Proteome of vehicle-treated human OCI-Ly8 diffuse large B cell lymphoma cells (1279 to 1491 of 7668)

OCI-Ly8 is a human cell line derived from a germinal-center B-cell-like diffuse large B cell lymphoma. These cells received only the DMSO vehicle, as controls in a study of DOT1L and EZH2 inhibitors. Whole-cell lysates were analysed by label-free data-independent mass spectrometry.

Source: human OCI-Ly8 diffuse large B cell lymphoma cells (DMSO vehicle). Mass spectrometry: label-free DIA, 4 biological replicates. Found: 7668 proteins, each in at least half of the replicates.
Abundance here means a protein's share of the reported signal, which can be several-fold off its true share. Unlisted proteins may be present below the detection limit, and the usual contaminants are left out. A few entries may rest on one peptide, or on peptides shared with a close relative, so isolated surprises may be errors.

1279. CD37 [P11049]: 100 ppm
1280. PACS1 [Q6VY07]: 100 ppm
1281. CCAR2 [Q8N163]: 100 ppm
1282. UBTF [P17480]: 100 ppm
1283. UBE2K [P61086]: 100 ppm
1284. CAPZA2 [P47755]: 100 ppm
1285. SRP68 [Q9UHB9]: 100 ppm
1286. DNPEP [Q9ULA0]: 100 ppm
1287. SEC23B [Q15437]: 100 ppm
1288. DNAJC9 [Q8WXX5]: 100 ppm
1289. SLC25A4 [P12235]: 100 ppm
1290. HMGB3 [O15347]: 99 ppm
1291. ATP6V1A [P38606]: 99 ppm
1292. YKT6 [O15498]: 99 ppm
1293. LRRC47 [Q8N1G4]: 99 ppm
1294. TMEM70 [Q9BUB7]: 99 ppm
1295. LYRM7 [Q5U5X0]: 99 ppm
1296. DGKA [P23743]: 99 ppm
1297. NUP205 [Q92621]: 98 ppm
1298. UEVLD [Q8IX04]: 98 ppm
1299. LBR [Q14739]: 98 ppm
1300. UQCC1 [Q9NVA1]: 98 ppm
1301. TBL1XR1 [Q9BZK7]: 98 ppm
1302. FAH [P16930]: 98 ppm
1303. ACTA1/ACTC1/ACTG2 [P68133]: 98 ppm
1304. CCDC47 [Q96A33]: 98 ppm
1305. HARS2/HARS1 [P49590]: 98 ppm
1306. LYAR [Q9NX58]: 98 ppm
1307. LRRFIP1 [Q32MZ4]: 98 ppm
1308. BLOC1S5 [Q8TDH9]: 98 ppm
1309. NIT2 [Q9NQR4]: 97 ppm
1310. TMED2 [Q15363]: 97 ppm
1311. GFPT1 [Q06210]: 97 ppm
1312. LIG1 [P18858]: 97 ppm
1313. STAT1 [P42224]: 97 ppm
1314. DYNC1LI1 [Q9Y6G9]: 97 ppm
1315. DENR [O43583]: 97 ppm
1316. PIK3AP1 [Q6ZUJ8]: 97 ppm
1317. IST1 [P53990]: 97 ppm
1318. CNOT1 [A5YKK6]: 96 ppm
1319. CCDC86 [Q9H6F5]: 96 ppm
1320. TM7SF2 [O76062]: 96 ppm
1321. NUDCD2 [Q8WVJ2]: 96 ppm
1322. PYCR1 [P32322]: 96 ppm
1323. DNM2 [P50570]: 96 ppm
1324. VAMP5 [O95183]: 96 ppm
1325. GPATCH4 [Q5T3I0]: 96 ppm
1326. UBA2 [Q9UBT2]: 96 ppm
1327. PDCD11 [Q14690]: 95 ppm
1328. VDAC3 [Q9Y277]: 95 ppm
1329. NSA2 [O95478]: 95 ppm
1330. SCP2 [P22307]: 95 ppm
1331. MEMO1 [Q9Y316]: 95 ppm
1332. MRPL48 [Q96GC5]: 95 ppm
1333. HSPA14 [Q0VDF9]: 95 ppm
1334. SUPT5H [O00267]: 95 ppm
1335. HNRNPH2 [P55795]: 95 ppm
1336. NCF4 [Q15080]: 95 ppm
1337. DNAJB11 [Q9UBS4]: 95 ppm
1338. PNPT1 [Q8TCS8]: 95 ppm
1339. TUBG1/TUBG2 [P23258]: 95 ppm
1340. ARHGAP45 [Q92619]: 95 ppm
1341. PAFAH1B1 [P43034]: 95 ppm
1342. NDUFB10 [O96000]: 95 ppm
1343. TXNDC9 [O14530]: 95 ppm
1344. IPO8 [O15397]: 94 ppm
1345. PGM2 [Q96G03]: 94 ppm
1346. PAFAH1B2 [P68402]: 94 ppm
1347. TMCO1 [Q9UM00]: 94 ppm
1348. CLSPN [Q9HAW4]: 94 ppm
1349. CSRP1 [P21291]: 94 ppm
1350. MAT2B [Q9NZL9]: 94 ppm
1351. OGDH/OGDHL [Q02218]: 94 ppm
1352. NAE1 [Q13564]: 94 ppm
1353. RRBP1 [Q9P2E9]: 94 ppm
1354. SPAG9 [O60271]: 94 ppm
1355. FASTKD2 [Q9NYY8]: 94 ppm
1356. QDPR [P09417]: 94 ppm
1357. GPS1 [Q13098]: 94 ppm
1358. ACO1 [P21399]: 94 ppm
1359. ABCF1 [Q8NE71]: 94 ppm
1360. KGD4 [P82909]: 93 ppm
1361. SPCS2 [Q15005]: 93 ppm
1362. EMD [P50402]: 93 ppm
1363. IPO9 [Q96P70]: 93 ppm
1364. PTPA [Q15257]: 93 ppm
1365. DIAPH1 [O60610]: 93 ppm
1366. NCF1/NCF1B [P14598]: 93 ppm
1367. ARPC5L [Q9BPX5]: 93 ppm
1368. MRPS30 [Q9NP92]: 93 ppm
1369. PMPCA [Q10713]: 93 ppm
1370. USP16 [Q9Y5T5]: 92 ppm
1371. EIF2B1 [Q14232]: 92 ppm
1372. XXYLT1 [Q8NBI6]: 92 ppm
1373. CHMP5 [Q9NZZ3]: 92 ppm
1374. NDUFB11 [Q9NX14]: 92 ppm
1375. SAR1B [Q9Y6B6]: 92 ppm
1376. NUF2 [Q9BZD4]: 92 ppm
1377. KLHDC4 [Q8TBB5]: 92 ppm
1378. ADD1 [P35611]: 92 ppm
1379. NT5C2 [P49902]: 92 ppm
1380. ARGLU1 [Q9NWB6]: 92 ppm
1381. SLC25A13 [Q9UJS0]: 92 ppm
1382. GRSF1 [Q12849]: 91 ppm
1383. SACM1L [Q9NTJ5]: 91 ppm
1384. NDUFA4 [O00483]: 91 ppm
1385. IMP4 [Q96G21]: 91 ppm
1386. CDKN2A [Q8N726]: 91 ppm
1387. SMARCC2 [Q8TAQ2]: 91 ppm
1388. CTSC [P53634]: 91 ppm
1389. DDX42 [Q86XP3]: 91 ppm
1390. SGTA [O43765]: 91 ppm
1391. MRPL14 [Q6P1L8]: 91 ppm
1392. AP2M1 [Q96CW1]: 91 ppm
1393. ARHGEF18 [Q6ZSZ5]: 90 ppm
1394. COPS6 [Q7L5N1]: 90 ppm
1395. CDK11B/CDK11A/PTK6 [P21127]: 90 ppm
1396. SQSTM1 [Q13501]: 90 ppm
1397. CHD1L [Q86WJ1]: 90 ppm
1398. PRPF3 [O43395]: 90 ppm
1399. RAB3GAP1 [Q15042]: 90 ppm
1400. FLNA [P21333]: 90 ppm
1401. TMED9 [Q9BVK6]: 90 ppm
1402. GFM1 [Q96RP9]: 90 ppm
1403. NOL11 [Q9H8H0]: 90 ppm
1404. SYNRG [Q9UMZ2]: 90 ppm
1405. RBM27 [Q9P2N5]: 89 ppm
1406. BDH1 [Q02338]: 89 ppm
1407. OXSR1 [O95747]: 89 ppm
1408. MRPL39 [Q9NYK5]: 89 ppm
1409. NOL6 [Q9H6R4]: 89 ppm
1410. RAB8A [P61006]: 89 ppm
1411. WRNIP1 [Q96S55]: 89 ppm
1412. CD9 [P21926]: 89 ppm
1413. MTDH [Q86UE4]: 89 ppm
1414. RO60 [P10155]: 89 ppm
1415. TAOK3 [Q9H2K8]: 89 ppm
1416. IDE [P14735]: 89 ppm
1417. OTUD6B [Q8N6M0]: 89 ppm
1418. UBQLN1 [Q9UMX0]: 89 ppm
1419. WDR18 [Q9BV38]: 89 ppm
1420. WASF2 [Q9Y6W5]: 88 ppm
1421. NOC4L [Q9BVI4]: 88 ppm
1422. UBR5 [O95071]: 88 ppm
1423. MRPL15 [Q9P015]: 88 ppm
1424. ACACA [Q13085]: 88 ppm
1425. RPL22L1 [Q6P5R6]: 88 ppm
1426. LMAN2 [Q12907]: 88 ppm
1427. COPS7B [Q9H9Q2]: 88 ppm
1428. RPP30 [P78346]: 88 ppm
1429. MRPS25 [P82663]: 88 ppm
1430. MTREX [P42285]: 88 ppm
1431. ASF1A [Q9Y294]: 87 ppm
1432. MTAP [Q13126]: 87 ppm
1433. PABPN1 [Q86U42]: 87 ppm
1434. PDF [Q9HBH1]: 87 ppm
1435. LSM2 [Q9Y333]: 87 ppm
1436. UBA6 [A0AVT1]: 87 ppm
1437. HELLS [Q9NRZ9]: 87 ppm
1438. ICAM2 [P13598]: 87 ppm
1439. WDR12 [Q9GZL7]: 86 ppm
1440. PAIP2 [Q9BPZ3]: 86 ppm
1441. DRG2 [P55039]: 86 ppm
1442. SCAF4 [O95104]: 86 ppm
1443. ILKAP [Q9H0C8]: 86 ppm
1444. DIABLO [Q9NR28]: 86 ppm
1445. FAM107B [Q9H098]: 86 ppm
1446. CSTF1 [Q05048]: 86 ppm
1447. COPS4 [Q9BT78]: 86 ppm
1448. PPP6R3 [Q5H9R7]: 86 ppm
1449. PDHB [P11177]: 86 ppm
1450. TRIM22 [Q8IYM9]: 85 ppm
1451. GNA13 [Q14344]: 85 ppm
1452. RFX1 [P22670]: 85 ppm
1453. MRPL9 [Q9BYD2]: 85 ppm
1454. VWA8 [A3KMH1]: 85 ppm
1455. MT-ATP6 [P00846]: 85 ppm
1456. NUP155 [O75694]: 85 ppm
1457. CHERP [Q8IWX8]: 85 ppm
1458. SEC13 [P55735]: 85 ppm
1459. SNW1 [Q13573]: 85 ppm
1460. ALKBH5 [Q6P6C2]: 85 ppm
1461. BUD31 [P41223]: 85 ppm
1462. BAG6 [P46379]: 85 ppm
1463. POLR2B [P30876]: 85 ppm
1464. PSAP [P07602]: 85 ppm
1465. TRNT1 [Q96Q11]: 85 ppm
1466. TPP2 [P29144]: 85 ppm
1467. MRPS31 [Q92665]: 85 ppm
1468. CWC15 [Q9P013]: 85 ppm
1469. EML4 [Q9HC35]: 85 ppm
1470. TOP2A [P11388]: 85 ppm
1471. DDX47 [Q9H0S4]: 84 ppm
1472. CDC23 [Q9UJX2]: 84 ppm
1473. TMF1 [P82094]: 84 ppm
1474. CTR9 [Q6PD62]: 84 ppm
1475. NUP50 [Q9UKX7]: 84 ppm
1476. PRKAR2A [P13861]: 84 ppm
1477. TMEM123 [Q8N131]: 84 ppm
1478. CAPNS1/CAPNS2 [P04632]: 84 ppm
1479. NUCKS1 [Q9H1E3]: 84 ppm
1480. SMARCE1 [Q969G3]: 84 ppm
1481. RNF40 [O75150]: 84 ppm
1482. NXN [Q6DKJ4]: 84 ppm
1483. TAB1 [Q15750]: 84 ppm
1484. SUPT4H1 [P63272]: 84 ppm
1485. TRRAP [Q9Y4A5]: 83 ppm
1486. ATOX1 [O00244]: 83 ppm
1487. SMAP2 [Q8WU79]: 83 ppm
1488. EPB41L2 [O43491]: 83 ppm
1489. GGA2 [Q9UJY4]: 83 ppm
1490. PTPN1 [P18031]: 83 ppm
1491. CRKL [P46109]: 83 ppm